# Protein arginine N-methyltransferase (pp-2), Neurospora crassa

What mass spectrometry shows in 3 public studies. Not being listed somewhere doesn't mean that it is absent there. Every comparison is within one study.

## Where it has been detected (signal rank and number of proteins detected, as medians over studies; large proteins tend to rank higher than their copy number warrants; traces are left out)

• cultured cells; #1300 of 3200 (2 studies, 750 to 1900)
• mycelium; #1600 of 3600 (1 study)
• conidia; #2000 of 3600 (1 study)